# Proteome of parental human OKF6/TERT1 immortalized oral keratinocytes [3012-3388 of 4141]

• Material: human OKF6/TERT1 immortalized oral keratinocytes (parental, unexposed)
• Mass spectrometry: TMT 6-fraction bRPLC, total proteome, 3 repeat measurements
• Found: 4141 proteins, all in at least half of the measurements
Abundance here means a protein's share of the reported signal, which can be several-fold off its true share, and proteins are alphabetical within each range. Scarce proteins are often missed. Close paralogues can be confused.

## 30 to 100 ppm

| gene | protein id | protein name |
| --- | --- | --- |
| BCS1L | Q9Y276 | Mitochondrial chaperone BCS1 |
| CCDC90B | Q9GZT6 | Coiled-coil domain-containing protein 90B, mitochondrial |
| MYCBP2 | XP_006719845.1 | E3 ubiquitin-protein ligase MYCBP2 isoform X5 |
| NDUFB3 | O43676 | NADH dehydrogenase [ubiquinone] 1 beta subcomplex subunit 3 |
| NR2C2AP | Q86WQ0 | Nuclear receptor 2C2-associated protein |
| NUDT9 | Q9BW91 | ADP-ribose pyrophosphatase, mitochondrial |
| PEPD | P12955 | Xaa-Pro dipeptidase |
| RDH14 | Q9HBH5 | Retinol dehydrogenase 14 |
| SIGMAR1 | Q99720 | Sigma non-opioid intracellular receptor 1 |
| SPECC1L | Q69YQ0 | Cytospin-A |
| STX6 | XP_011507360.1 | syntaxin-6 isoform X1 |
| TOMM22 | Q9NS69 | Mitochondrial import receptor subunit TOM22 homolog |
| TPBG | Q13641 | Trophoblast glycoprotein |
| TSPAN31 | XP_005269131.2 | tetraspanin-31 isoform X1 |
| TTK | P33981 | Dual specificity protein kinase TTK |
| VASP | XP_005259256.1 | vasodilator-stimulated phosphoprotein isoform X1 |
| YTHDF3 | Q7Z739 | YTH domain-containing family protein 3 |

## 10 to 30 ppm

| gene | accession | description |
| --- | --- | --- |
| AAMDC | XP_011543270.1 | mth938 domain-containing protein isoform X1 |
| AAR2 | Q9Y312 | Protein AAR2 homolog |
| ABCF3 | Q9NUQ8 | ATP-binding cassette sub-family F member 3 |
| ABRACL | Q9P1F3 | Costars family protein ABRACL |
| ADPRS | Q9NX46 | ADP-ribosylhydrolase ARH3 |
| AKAP1 | Q92667 | A-kinase anchor protein 1, mitochondrial |
| AKAP13 | Q12802 | A-kinase anchor protein 13 |
| AKT2 | P31751 | RAC-beta serine/threonine-protein kinase |
| ANTXR2 | P58335 | Anthrax toxin receptor 2 |
| APOBEC3G | XP_016884392.1 | DNA dC-_dU-editing enzyme APOBEC-3G isoform X1 |
| AQR | O60306 | RNA helicase aquarius |
| ARHGEF12 | Q9NZN5 | Rho guanine nucleotide exchange factor 12 |
| ARHGEF2 | XP_011508441.1 | rho guanine nucleotide exchange factor 2 isoform X1 |
| ARHGEF28 | Q8N1W1 | Rho guanine nucleotide exchange factor 28 |
| ARID1A | O14497 | AT-rich interactive domain-containing protein 1A |
| ARK2N | Q96B23 | Protein ARK2N |
| ARL8A | Q96BM9 | ADP-ribosylation factor-like protein 8A |
| ARL8B | Q9NVJ2 | ADP-ribosylation factor-like protein 8B |
| ARSA | XP_016884289.1 | arylsulfatase A isoform X1 |
| ATXN3 | P54252 | Ataxin-3 |
| BCAR3 | O75815 | Breast cancer anti-estrogen resistance protein 3 |
| BCAS2 | O75934 | Pre-mRNA-splicing factor SPF27 |
| BCR | P11274 | Breakpoint cluster region protein |
| BIRC6 | XP_005264506.2 | baculoviral IAP repeat-containing protein 6 isoform X1 |
| BLOC1S1 | P78537 | Biogenesis of lysosome-related organelles complex 1 subunit 1 |
| BLOC1S2 | Q6QNY1 | Biogenesis of lysosome-related organelles complex 1 subunit 2 |
| C15orf38-AP3S2 | NP_001185987.1 | C15orf38-AP3S2 fusion protein |
| C7orf50 | XP_011513885.1 | uncharacterized protein C7orf50 isoform X4 |
| CA12 | O43570 | Carbonic anhydrase 12 |
| CAMK2G | XP_006718056.1 | calcium/calmodulin-dependent protein kinase type II subunit gamma isoform X8 |
| CASK | XP_011542295.1 | peripheral plasma membrane protein CASK isoform X1 |
| CASP6 | P55212 | Caspase-6 |
| CCDC12 | NP_653317.2 | coiled-coil domain-containing protein 12 1 |
| CCDC22 | O60826 | Coiled-coil domain-containing protein 22 |
| CCDC93 | XP_011509661.1 | coiled-coil domain-containing protein 93 isoform X1 |
| CCN1 | O00622 | CCN family member 1 |
| CCNB1 | P14635 | G2/mitotic-specific cyclin-B1 |
| CDC42EP4 | Q9H3Q1 | Cdc42 effector protein 4 |
| CDIPT | XP_005255095.1 | CDP-diacylglycerol--inositol 3-phosphatidyltransferase isoform X1 |
| CDK16 | XP_011542222.1 | cyclin-dependent kinase 16 isoform X1 |
| CDK4 | P11802 | Cyclin-dependent kinase 4 |
| CDK5 | Q00535 | Cyclin-dependent kinase 5 |
| CENPV | Q7Z7K6 | Centromere protein V |
| CEP43 | O95684 | Centrosomal protein 43 |
| CERS2 | XP_011507753.1 | ceramide synthase 2 isoform X1 |
| CFAP20 | Q9Y6A4 | Cilia- and flagella-associated protein 20 |
| CHCHD4 | Q8N4Q1 | Mitochondrial intermembrane space import and assembly protein 40 |
| CHCHD6 | Q9BRQ6 | MICOS complex subunit MIC25 |
| CHEK2 | XP_011528141.1 | serine/threonine-protein kinase Chk2 isoform X1 |
| CLASP2 | XP_006713105.1 | CLIP-associating protein 2 isoform X3 |
| CLN5 | O75503 | Bis(monoacylglycero)phosphate synthase CLN5 |
| CLPP | Q16740 | ATP-dependent Clp protease proteolytic subunit, mitochondrial |
| CMTR1 | Q8N1G2 | Cap-specific mRNA (nucleoside-2'-O-)-methyltransferase 1 |
| CNOT10 | Q9H9A5 | CCR4-NOT transcription complex subunit 10 |
| COG1 | Q8WTW3 | Conserved oligomeric Golgi complex subunit 1 |
| COG2 | Q14746 | Conserved oligomeric Golgi complex subunit 2 |
| COG3 | Q96JB2 | Conserved oligomeric Golgi complex subunit 3 |
| COG6 | XP_011533470.1 | conserved oligomeric Golgi complex subunit 6 isoform X1 |
| COIL | P38432 | Coilin |
| COPS8 | Q99627 | COP9 signalosome complex subunit 8 |
| CROT | Q9UKG9 | Peroxisomal carnitine O-octanoyltransferase |
| CSTF2T | Q9H0L4 | Cleavage stimulation factor subunit 2 tau variant |
| CTNNAL1 | Q9UBT7 | Alpha-catulin |
| CTTNBP2NL | Q9P2B4 | CTTNBP2 N-terminal-like protein |
| CTU1 | Q7Z7A3 | Cytoplasmic tRNA 2-thiolation protein 1 |
| CWC22 | Q9HCG8 | Pre-mRNA-splicing factor CWC22 homolog |
| CWF19L1 | Q69YN2 | CWF19-like protein 1 |
| DCAF7 | P61962 | DDB1- and CUL4-associated factor 7 |
| DCBLD2 | Q96PD2 | Discoidin, CUB and LCCL domain-containing protein 2 |
| DCTN5 | Q9BTE1 | Dynactin subunit 5 |
| DCUN1D1 | XP_011511214.1 | DCN1-like protein 1 isoform X2 |
| DDRGK1 | Q96HY6 | DDRGK domain-containing protein 1 |
| DDX10 | Q13206 | Probable ATP-dependent RNA helicase DDX10 |
| DDX20 | Q9UHI6 | Probable ATP-dependent RNA helicase DDX20 |
| DDX49 | Q9Y6V7 | Probable ATP-dependent RNA helicase DDX49 |
| DDX60L | XP_006714471.1 | probable ATP-dependent RNA helicase DDX60-like isoform X1 |
| DERPC | P0CG12 | Decreased expression in renal and prostate cancer protein |
| DHTKD1 | Q96HY7 | 2-oxoadipate dehydrogenase complex component E1 |
| DNAJC2 | Q99543 | DnaJ homolog subfamily C member 2 |
| DNMBP | Q6XZF7 | Dynamin-binding protein |
| DYNLT1 | P63172 | Dynein light chain Tctex-type 1 |
| ECI2 | O75521 | Enoyl-CoA delta isomerase 2 |
| ELMO2 | Q96JJ3 | Engulfment and cell motility protein 2 |
| ELP2 | Q6IA86 | Elongator complex protein 2 |
| EMC3 | Q9P0I2 | ER membrane protein complex subunit 3 |
| EMC4 | Q5J8M3 | ER membrane protein complex subunit 4 |
| ENDOD1 | O94919 | Endonuclease domain-containing 1 protein |
| EPB41L3 | XP_016881116.1 | band 4.1-like protein 3 isoform X14 |
| ERI1 | XP_016869438.1 | 3'-5' exoribonuclease 1 isoform X1 |
| ESF1 | Q9H501 | ESF1 homolog |
| EXOSC1 | Q9Y3B2 | Exosome complex component CSL4 |
| FAM192A | XP_005256213.1 | protein FAM192A isoform X1 |
| FAR1 | XP_011518702.1 | fatty acyl-CoA reductase 1 isoform X1 |
| FARS2 | O95363 | Phenylalanine--tRNA ligase, mitochondrial |
| FAS | XP_011538066.1 | tumor necrosis factor receptor superfamily member 6 isoform X1 |
| FBN2 | P35556 | Fibrillin-2 |
| FBXO3 | XP_011518282.1 | F-box only protein 3 isoform X1 |
| FBXO4 | Q9UKT5 | F-box only protein 4 |
| FHOD1 | NP_001305131.1 | FH1/FH2 domain-containing protein 1 isoform 1 |
| FKBP11 | Q9NYL4 | Peptidyl-prolyl cis-trans isomerase FKBP11 |
| FMR1 | Q06787 | Fragile X messenger ribonucleoprotein 1 |
| FNDC3A | Q9Y2H6 | Fibronectin type-III domain-containing protein 3A |
| FNDC3B | Q53EP0 | Fibronectin type III domain-containing protein 3B |
| FOCAD | XP_016870345.1 | focadhesin isoform X1 |
| FXR2 | P51116 | RNA-binding protein FXR2 |
| FYCO1 | Q9BQS8 | FYVE and coiled-coil domain-containing protein 1 |
| GAMT | Q14353 | Guanidinoacetate N-methyltransferase |
| GCSH | P23434 | Glycine cleavage system H protein, mitochondrial |
| GFM2 | Q969S9 | Ribosome-releasing factor 2, mitochondrial |
| GGA1 | Q9UJY5 | ADP-ribosylation factor-binding protein GGA1 |
| GLE1 | XP_011516851.1 | nucleoporin GLE1 isoform X1 |
| GLMN | XP_016855626.1 | glomulin isoform X1 |
| GNA11 | P29992 | Guanine nucleotide-binding protein subunit alpha-11 |
| GNAQ | P50148 | Guanine nucleotide-binding protein G(q) subunit alpha |
| GNB2 | P62879 | Guanine nucleotide-binding protein G(I)/G(S)/G(T) subunit beta-2 |
| GOLGA5 | Q8TBA6 | Golgin subfamily A member 5 |
| GPN1 | Q9HCN4 | GPN-loop GTPase 1 |
| GPN2 | Q9H9Y4 | GPN-loop GTPase 2 |
| GPRC5A | Q8NFJ5 | Retinoic acid-induced protein 3 |
| GTF2B | Q00403 | Transcription initiation factor IIB |
| GTF2H2 | Q13888 | General transcription factor IIH subunit 2 |
| GUSB | P08236 | Beta-glucuronidase |
| H6PD | O95479 | GDH/6PGL endoplasmic bifunctional protein |
| HAGH | Q16775 | Hydroxyacylglutathione hydrolase, mitochondrial |
| HAUS1 | Q96CS2 | HAUS augmin-like complex subunit 1 |
| HAUS2 | Q9NVX0 | HAUS augmin-like complex subunit 2 |
| HDAC6 | NP_001308154.1 | histone deacetylase 6 isoform a |
| HDGFRP3 | XP_006720617.1 | hepatoma-derived growth factor-related protein 3 isoform X1 |
| HDHD5 | Q9BXW7 | Haloacid dehalogenase-like hydrolase domain-containing 5 |
| HLA-B | P01889 | HLA class I histocompatibility antigen, B alpha chain |
| HMCES | Q96FZ2 | Abasic site processing protein HMCES |
| HMGN3 | Q15651 | High mobility group nucleosome-binding domain-containing protein 3 |
| HMGN5 | XP_006724751.1 | high mobility group nucleosome-binding domain-containing protein 5 isoform X1 |
| IAH1 | Q2TAA2 | Isoamyl acetate-hydrolyzing esterase 1 homolog |
| IDH3G | P51553 | Isocitrate dehydrogenase [NAD] subunit gamma, mitochondrial |
| IFITM1 | P13164 | Interferon-induced transmembrane protein 1 |
| IFT25 | Q9Y547 | Intraflagellar transport protein 25 homolog |
| IFT27 | Q9BW83 | Intraflagellar transport protein 27 homolog |
| IL1RAP | Q9NPH3 | Interleukin-1 receptor accessory protein |
| INTS7 | XP_011507698.1 | integrator complex subunit 7 isoform X1 |
| IPO11 | Q9UI26 | Importin-11 |
| IRF2BP2 | Q7Z5L9 | Interferon regulatory factor 2-binding protein 2 |
| ISYNA1 | Q9NPH2 | Inositol-3-phosphate synthase 1 |
| ITGB5 | P18084 | Integrin beta-5 |
| JAGN1 | Q8N5M9 | Protein jagunal homolog 1 |
| KDSR | Q06136 | 3-ketodihydrosphingosine reductase |
| KIF3B | O15066 | Kinesin-like protein KIF3B |
| KIN | XP_006717497.1 | DNA/RNA-binding protein KIN17 isoform X1 |
| LACTB | P83111 | Serine beta-lactamase-like protein LACTB, mitochondrial |
| LAMTOR3 | Q9UHA4 | Ragulator complex protein LAMTOR3 |
| LEO1 | NP_001310832.1 | RNA polymerase-associated protein LEO1 isoform 3 |
| LGALS8 | O00214 | Galectin-8 |
| LIPA | P38571 | Lysosomal acid lipase/cholesteryl ester hydrolase |
| LMAN2L | Q9H0V9 | VIP36-like protein |
| LPCAT3 | Q6P1A2 | Lysophospholipid acyltransferase 5 |
| LPCAT4 | Q643R3 | Lysophospholipid acyltransferase LPCAT4 |
| LSR | Q86X29 | Lipolysis-stimulated lipoprotein receptor |
| LUC7L | Q9NQ29 | Putative RNA-binding protein Luc7-like 1 |
| MALT1 | Q9UDY8 | Mucosa-associated lymphoid tissue lymphoma translocation protein 1 |
| MAP7 | XP_006715662.1 | ensconsin isoform X1 |
| MAPK3 | P27361 | Mitogen-activated protein kinase 3 |
| MAPK9 | P45984 | Mitogen-activated protein kinase 9 |
| MAPKAPK2 | P49137 | MAP kinase-activated protein kinase 2 |
| MAVS | Q7Z434 | Mitochondrial antiviral-signaling protein |
| MBLAC2 | Q68D91 | Acyl-coenzyme A thioesterase MBLAC2 |
| MCFD2 | Q8NI22 | Multiple coagulation factor deficiency protein 2 |
| MCRIP1 | NP_001275727.1 | mapk-regulated corepressor-interacting protein 1 isoform 1 |
| MED15 | Q96RN5 | Mediator of RNA polymerase II transcription subunit 15 |
| MED24 | XP_006722267.1 | mediator of RNA polymerase II transcription subunit 24 isoform X2 |
| MEPCE | Q7L2J0 | 7SK snRNA methylphosphate capping enzyme |
| MET | XP_011514525.1 | hepatocyte growth factor receptor isoform X1 |
| METTL14 | Q9HCE5 | N(6)-adenosine-methyltransferase non-catalytic subunit METTL14 |
| METTL3 | Q86U44 | N(6)-adenosine-methyltransferase catalytic subunit METTL3 |
| MFAP1 | P55081 | Microfibrillar-associated protein 1 |
| MFF | Q9GZY8 | Mitochondrial fission factor |
| MGAT2 | Q10469 | Alpha-1,6-mannosyl-glycoprotein 2-beta-N-acetylglucosaminyltransferase |
| MICAL3 | XP_016884355.1 | protein-methionine sulfoxide oxidase MICAL3 isoform X1 |
| MIER1 | XP_011540166.1 | mesoderm induction early response protein 1 isoform X1 |
| MINPP1 | Q9UNW1 | Multiple inositol polyphosphate phosphatase 1 |
| MOB2 | Q70IA6 | MOB kinase activator 2 |
| MON2 | Q7Z3U7 | Protein MON2 homolog |
| MRPL2 | Q5T653 | Large ribosomal subunit protein uL2m |
| MRPL50 | Q8N5N7 | Large ribosomal subunit protein mL50 |
| MRPL53 | Q96EL3 | Large ribosomal subunit protein mL53 |
| MRPL55 | Q7Z7F7 | Large ribosomal subunit protein mL55 |
| MTCL1 | XP_011523942.1 | microtubule cross-linking factor 1 isoform X1 |
| MTCL2 | O94964 | Microtubule cross-linking factor 2 |
| MTMR9 | Q96QG7 | Myotubularin-related protein 9 |
| MXRA7 | P84157 | Matrix-remodeling-associated protein 7 |
| NAA35 | Q5VZE5 | N-alpha-acetyltransferase 35, NatC auxiliary subunit |
| NAGA | P17050 | Alpha-N-acetylgalactosaminidase |
| NCAM1 | NP_001229536.1 | neural cell adhesion molecule 1 isoform 5 precursor |
| NCK1 | P16333 | SH2/SH3 adapter protein NCK1 |
| NCOA5 | Q9HCD5 | Nuclear receptor coactivator 5 |
| NCOR2 | Q9Y618 | Nuclear receptor corepressor 2 |
| NDC80 | O14777 | Kinetochore protein NDC80 homolog |
| NDUFAF3 | Q9BU61 | NADH dehydrogenase [ubiquinone] 1 alpha subcomplex assembly factor 3 |
| NDUFAF4 | Q9P032 | NADH dehydrogenase [ubiquinone] 1 alpha subcomplex assembly factor 4 |
| NDUFV3 | XP_011527888.1 | NADH dehydrogenase [ubiquinone] flavoprotein 3, mitochondrial isoform X1 |
| NEDD4 | P46934 | E3 ubiquitin-protein ligase NEDD4 |
| NIP7 | Q9Y221 | 60S ribosome subunit biogenesis protein NIP7 homolog |
| NMRAL1 | XP_016878974.1 | nmrA-like family domain-containing protein 1 isoform X1 |
| NOB1 | Q9ULX3 | RNA-binding protein NOB1 |
| NOP2 | P46087 | 28S rRNA (cytosine(4447)-C(5))-methyltransferase |
| NPM3 | O75607 | Nucleoplasmin-3 |
| NT5C2 | XP_005269689.1 | cytosolic purine 5'-nucleotidase isoform X1 |
| NUDT15 | Q9NV35 | Nucleotide triphosphate diphosphatase NUDT15 |
| NUDT3 | O95989 | Diphosphoinositol polyphosphate phosphohydrolase 1 |
| NUMB | P49757 | Protein numb homolog |
| NUP42 | O15504 | Nucleoporin NUP42 |
| NUSAP1 | XP_006720622.1 | nucleolar and spindle-associated protein 1 isoform X1 |
| NVL | XP_016856868.1 | nuclear valosin-containing protein-like isoform X2 |
| ORC3 | Q9UBD5 | Origin recognition complex subunit 3 |
| OSGEP | Q9NPF4 | tRNA N6-adenosine threonylcarbamoyltransferase |
| OTUD4 | Q01804 | OTU domain-containing protein 4 |
| OTULIN | Q96BN8 | Ubiquitin thioesterase otulin |
| P3H4 | XP_006721703.1 | synaptonemal complex protein SC65 isoform X1 |
| PANK4 | Q9NVE7 | 4'-phosphopantetheine phosphatase |
| PARL | XP_005247639.1 | presenilins-associated rhomboid-like protein, mitochondrial isoform X1 |
| PCM1 | XP_011542830.1 | pericentriolar material 1 protein isoform X1 |
| PCYOX1L | Q8NBM8 | Prenylcysteine oxidase 1-like |
| PEF1 | Q9UBV8 | Peflin |
| PEX3 | P56589 | Peroxisomal biogenesis factor 3 |
| PGRMC2 | O15173 | Membrane-associated progesterone receptor component 2 |
| PHIP | Q8WWQ0 | PH-interacting protein |
| PHLDB2 | Q86SQ0 | Pleckstrin homology-like domain family B member 2 |
| PI4K2A | Q9BTU6 | Phosphatidylinositol 4-kinase type 2-alpha |
| PIK3C3 | Q8NEB9 | Phosphatidylinositol 3-kinase catalytic subunit type 3 |
| PIK3R4 | Q99570 | Phosphoinositide 3-kinase regulatory subunit 4 |
| PLEKHA1 | XP_011538319.1 | pleckstrin homology domain-containing family A member 1 isoform X1 |
| PLXNA1 | XP_011511210.1 | plexin-A1 isoform X1 |
| PMVK | Q15126 | Phosphomevalonate kinase |
| POLDIP2 | Q9Y2S7 | Polymerase delta-interacting protein 2 |
| POLR1B | Q9H9Y6 | DNA-directed RNA polymerase I subunit RPA2 |
| POLR2J | XP_005250509.1 | DNA-directed RNA polymerase II subunit RPB11-a isoform X1 |
| POLR3A | O14802 | DNA-directed RNA polymerase III subunit RPC1 |
| PPFIA1 | XP_006718779.1 | liprin-alpha-1 isoform X1 |
| PPIL4 | Q8WUA2 | Peptidyl-prolyl cis-trans isomerase-like 4 |
| PPP2R5A | Q15172 | Serine/threonine-protein phosphatase 2A 56 kDa regulatory subunit alpha isoform |
| PRKAB1 | Q9Y478 | 5'-AMP-activated protein kinase subunit beta-1 |
| PRKAB2 | O43741 | 5'-AMP-activated protein kinase subunit beta-2 |
| PRKD2 | Q9BZL6 | Serine/threonine-protein kinase D2 |
| PRNP | P04156 | Major prion protein |
| PRRC2B | Q5JSZ5 | Protein PRRC2B |
| PSIP1 | O75475 | PC4 and SFRS1-interacting protein |
| PSME4 | XP_011531007.1 | proteasome activator complex subunit 4 isoform X1 |
| PSMF1 | Q92530 | Proteasome inhibitor PI31 subunit |
| PTRH1 | XP_016869765.1 | probable peptidyl-tRNA hydrolase isoform X1 |
| RAB22A | Q9UL26 | Ras-related protein Rab-22A |
| RAB23 | Q9ULC3 | Ras-related protein Rab-23 |
| RAB3A | P20336 | Ras-related protein Rab-3A |
| RAPH1 | XP_005246834.1 | ras-associated and pleckstrin homology domains-containing protein 1 isoform X1 |
| RBBP9 | O75884 | Serine hydrolase RBBP9 |
| RBM34 | P42696 | RNA-binding protein 34 |
| RBMXL1 | Q96E39 | RNA binding motif protein, X-linked-like-1 |
| RDH13 | Q8NBN7 | Retinol dehydrogenase 13 |
| REEP3 | Q6NUK4 | Receptor expression-enhancing protein 3 |
| RETREG3 | Q86VR2 | Reticulophagy regulator 3 |
| REXO4 | Q9GZR2 | RNA exonuclease 4 |
| RFC3 | P40938 | Replication factor C subunit 3 |
| RFC5 | P40937 | Replication factor C subunit 5 |
| RMC1 | Q96DM3 | Regulator of MON1-CCZ1 complex |
| RNF25 | Q96BH1 | E3 ubiquitin-protein ligase RNF25 |
| RPS6KA4 | O75676 | Ribosomal protein S6 kinase alpha-4 |
| RTF1 | Q92541 | RNA polymerase-associated protein RTF1 homolog |
| RUSF1 | Q96GQ5 | RUS family member 1 |
| SAAL1 | Q96ER3 | Protein SAAL1 |
| SAR1B | Q9Y6B6 | Small COPII coat GTPase SAR1B |
| SARS2 | Q9NP81 | Serine--tRNA ligase, mitochondrial |
| SCAF4 | O95104 | SR-related and CTD-associated factor 4 |
| SCAMP3 | O14828 | Secretory carrier-associated membrane protein 3 |
| SCYL2 | XP_016875107.1 | SCY1-like protein 2 isoform X1 |
| SDF2 | XP_011523408.1 | stromal cell-derived factor 2 isoform X1 |
| SEPHS1 | P49903 | Selenide, water dikinase 1 |
| SIL1 | XP_011541872.1 | nucleotide exchange factor SIL1 isoform X1 |
| SLC30A1 | Q9Y6M5 | Proton-coupled zinc antiporter SLC30A1 |
| SLFN11 | Q7Z7L1 | Schlafen family member 11 |
| SMAP1 | Q8IYB5 | Stromal membrane-associated protein 1 |
| SMARCD2 | Q92925 | SWI/SNF-related matrix-associated actin-dependent regulator of chromatin subfamily D member 2 |
| SMCHD1 | XP_011523944.1 | structural maintenance of chromosomes flexible hinge domain-containing protein 1 isoform X1 |
| SMG8 | Q8ND04 | Nonsense-mediated mRNA decay factor SMG8 |
| SNRPE | P62304 | Small nuclear ribonucleoprotein E |
| SNX27 | XP_005245566.1 | sorting nexin-27 isoform X1 |
| SNX4 | O95219 | Sorting nexin-4 |
| SOAT1 | P35610 | Sterol O-acyltransferase 1 |
| SPATS2L | XP_016859273.1 | SPATS2-like protein isoform X3 |
| SPC24 | Q8NBT2 | Kinetochore protein Spc24 |
| SPCS3 | P61009 | Signal peptidase complex subunit 3 |
| SPIN1 | Q9Y657 | Spindlin-1 |
| SPINT2 | O43291 | Kunitz-type protease inhibitor 2 |
| SPR | P35270 | Sepiapterin reductase |
| SQSTM1 | Q13501 | Sequestosome-1 |
| SRA1 | Q9HD15 | Steroid receptor RNA activator 1 |
| SRGAP2 | XP_011507656.1 | SLIT-ROBO Rho GTPase-activating protein 2 isoform X1 |
| SRP19 | P09132 | Signal recognition particle 19 kDa protein |
| SRPX | P78539 | Sushi repeat-containing protein SRPX |
| SSH3 | Q8TE77 | Protein phosphatase Slingshot homolog 3 |
| STK26 | Q9P289 | Serine/threonine-protein kinase 26 |
| STRN4 | XP_006723234.1 | striatin-4 isoform X1 |
| STX17 | P56962 | Syntaxin-17 |
| SUGT1 | Q9Y2Z0 | Protein SGT1 homolog |
| SULF2 | XP_011527215.1 | extracellular sulfatase Sulf-2 isoform X1 |
| SYNJ2BP-COX16 | NP_001189476.1 | SYNJ2BP-COX16 protein isoform 1 |
| TACO1 | Q9BSH4 | Translational activator of cytochrome c oxidase 1 |
| TACSTD2 | P09758 | Tumor-associated calcium signal transducer 2 |
| TAF9 | Q16594 | Transcription initiation factor TFIID subunit 9 |
| TANC2 | XP_011522899.1 | protein TANC2 isoform X1 |
| TAOK3 | XP_016874898.1 | serine/threonine-protein kinase TAO3 isoform X1 |
| TATDN1 | NP_001304818.1 | putative deoxyribonuclease TATDN1 isoform c |
| TBC1D15 | Q8TC07 | TBC1 domain family member 15 |
| TBC1D5 | XP_005265668.1 | TBC1 domain family member 5 isoform X1 |
| TBCC | Q15814 | Tubulin-specific chaperone C |
| TCIRG1 | Q13488 | V-type proton ATPase 116 kDa subunit a 3 |
| TEX10 | Q9NXF1 | Testis-expressed protein 10 |
| TFB1M | Q8WVM0 | Dimethyladenosine transferase 1, mitochondrial |
| THUMPD3 | Q9BV44 | tRNA (guanine(6)-N(2))-methyltransferase THUMP3 |
| TK1 | P04183 | Thymidine kinase, cytosolic |
| TMCO1 | Q9UM00 | Calcium load-activated calcium channel |
| TMEM126A | Q9H061 | Transmembrane protein 126A |
| TMEM245 | Q9H330 | Transmembrane protein 245 |
| TOM1 | O60784 | Target of Myb1 membrane trafficking protein |
| TPD52L1 | NP_001305832.1 | tumor protein D53 isoform 7 |
| TRAF2 | XP_011517275.1 | TNF receptor-associated factor 2 isoform X1 |
| TRIP4 | Q15650 | Activating signal cointegrator 1 |
| TRMT6 | Q9UJA5 | tRNA (adenine(58)-N(1))-methyltransferase non-catalytic subunit TRM6 |
| TRMT61A | Q96FX7 | tRNA (adenine(58)-N(1))-methyltransferase catalytic subunit TRMT61A |
| TTC27 | Q6P3X3 | Tetratricopeptide repeat protein 27 |
| TUBA1A | Q71U36 | Tubulin alpha-1A chain |
| TUBGCP3 | Q96CW5 | Gamma-tubulin complex component 3 |
| TXN2 | XP_005261565.1 | thioredoxin, mitochondrial isoform X1 |
| UBAP1 | Q9NZ09 | Ubiquitin-associated protein 1 |
| UBE2G2 | P60604 | Ubiquitin-conjugating enzyme E2 G2 |
| UBE2Q1 | Q7Z7E8 | Ubiquitin-conjugating enzyme E2 Q1 |
| UBE2S | Q16763 | Ubiquitin-conjugating enzyme E2 S |
| UBE4B | O95155 | Ubiquitin conjugation factor E4 B |
| UBL5 | Q9BZL1 | Ubiquitin-like protein 5 |
| UBQLN1 | Q9UMX0 | Ubiquilin-1 |
| UBXN4 | Q92575 | UBX domain-containing protein 4 |
| UHRF1 | Q96T88 | E3 ubiquitin-protein ligase UHRF1 |
| UHRF2 | Q96PU4 | E3 ubiquitin-protein ligase UHRF2 |
| UPF2 | Q9HAU5 | Regulator of nonsense transcripts 2 |
| URB1 | O60287 | Nucleolar pre-ribosomal-associated protein 1 |
| USP11 | P51784 | Ubiquitin carboxyl-terminal hydrolase 11 |
| USP8 | XP_016878208.1 | ubiquitin carboxyl-terminal hydrolase 8 isoform X2 |
| VAMP3 | XP_016858330.1 | vesicle-associated membrane protein 3 isoform X1 |
| VIRMA | Q69YN4 | Protein virilizer homolog |
| VPS33A | Q96AX1 | Vacuolar protein sorting-associated protein 33A |
| VPS52 | Q8N1B4 | Vacuolar protein sorting-associated protein 52 homolog |
| WAPL | XP_011537850.1 | wings apart-like protein homolog isoform X1 |
| WBP2 | Q969T9 | WW domain-binding protein 2 |
| WDR26 | Q9H7D7 | WD repeat-containing protein 26 |
| WDR74 | Q6RFH5 | WD repeat-containing protein 74 |
| WTAP | XP_016867003.1 | pre-mRNA-splicing regulator WTAP isoform X1 |
| XRN1 | XP_011511221.1 | 5'-3' exoribonuclease 1 isoform X1 |
| ZC3H13 | XP_005266362.1 | zinc finger CCCH domain-containing protein 13 isoform X1 |
| ZC3H14 | Q6PJT7 | Zinc finger CCCH domain-containing protein 14 |
| ZC3H4 | Q9UPT8 | Zinc finger CCCH domain-containing protein 4 |
| ZCCHC8 | Q6NZY4 | Zinc finger CCHC domain-containing protein 8 |
| ZNF326 | Q5BKZ1 | DBIRD complex subunit ZNF326 |
| ZNG1A | Q9BRT8 | Zinc-regulated GTPase metalloprotein activator 1A |